Sus scrofa ETFDH (Electron transfer flavoprotein-ubiquinone oxidoreductase, mitochondrial)

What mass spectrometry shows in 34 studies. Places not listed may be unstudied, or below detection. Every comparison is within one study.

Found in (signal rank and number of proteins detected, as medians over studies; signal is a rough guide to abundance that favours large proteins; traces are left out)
- left ventricle; #83 of 5000 (1 study)
- right ventricle; #99 of 5000 (1 study)
- anterior pituitary cells; #130 of 6400 (1 study)
- left atrium; #170 of 5200 (1 study)
- right atrium; #200 of 5200 (1 study)
- granulosa cells; #200 of 3700 (2 studies, 140 to 260)
- heart left ventricle; #190 of 2400 (2 studies, 170 to 220)
- heart; #160 of 1400 (1 study)
- longissimus dorsi muscle; #350 of 5100 (1 study)
- kidney; #290 of 3300 (1 study)
- liver; #420 of 3700 (2 studies, 260 to 580)
- heart; #360 of 2400 (1 study)
- pituitary gland; #650 of 6400 (1 study)
- sperm; #360 of 1700 (1 study)
- sperm; #350 of 1500 (2 studies, 220 to 490)
- skeletal muscle; #460 of 1900 (2 studies, 400 to 510)
- cecum; #640 of 3500 (1 study)
- bladder urothelium; #240 of 490 (1 study)
- proximal colon; #720 of 3500 (1 study)
- breast; #680 of 2200 (1 study)
- endometrium; #1100 of 5100 (1 study)
- pancreatic ductal organoids; #1400 of 8300 (1 study)
- glomerulus; #570 of 1400 (1 study)
- caudate nucleus; #1200 of 5100 (1 study)
- pancreas; #1500 of 6500 (2 studies, 1300 to 1800)
- stomach pylorus; #1000 of 3000 (1 study)
- duodenum; #1200 of 3500 (1 study)
- IPEC-J2 cells (Sus scrofa with Salmonella enterica); #950 of 2100 (1 study)
- artery; #980 of 2100 (1 study)
- ileum; #1200 of 3300 (1 study)
- distal colon; #1200 of 3200 (1 study)
- cerebral cortex; #1500 of 4600 (1 study)
- stomach fundus; #1100 of 2400 (1 study)
- IPEC-J2 cells; #1000 of 2000 (1 study)
- lung; #1600 of 4200 (2 studies, 1500 to 1600)
- lung lower lobe; #1400 of 3200 (1 study)
- peripheral blood mononuclear cells; #1400 of 2800 (1 study)
- lung; #1900 of 4600 (1 study)
- lung upper lobe; #1500 of 2900 (1 study)
- jejunum; #1800 of 3500 (1 study)
- airway leukocytes; #1600 of 2400 (1 study)

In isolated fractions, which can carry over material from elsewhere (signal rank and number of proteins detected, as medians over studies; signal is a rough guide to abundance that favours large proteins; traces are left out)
- liver, microsomes; #260 of 1000 (2 studies, 58 to 460)

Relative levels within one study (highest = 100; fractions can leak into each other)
- left ventricle 100, right ventricle 90, left atrium 50, right atrium 41

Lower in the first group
- postnatal day 3 vs adult — liver microsomes of Göttingen minipigs — 1.7x (n=4)
- postnatal day 1 vs adult — liver microsomes of Göttingen minipigs — 1.7x (n=4)
- gestational day 108 vs adult — liver microsomes of Göttingen minipigs — 1.7x (n=4)
- 6 months vs 0 months old, large-body Lijiang pigs — longissimus dorsi muscle of large-body Lijiang pigs — 1.9x (n=3)
- 6 months vs 0 months old, small-body Lijiang pigs — longissimus dorsi muscle of small-body Lijiang pigs — 1.6x (n=3)
- Duchenne muscular dystrophy model (DMD exon 52 deletion) vs wild type — skeletal muscle (tibialis cranialis) of 3.5-month-old pigs — 2.4x (n=3)

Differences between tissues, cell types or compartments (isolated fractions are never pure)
- right atrium vs right ventricle — heart tissue biopsies of pigs — 2.2x lower (n=3)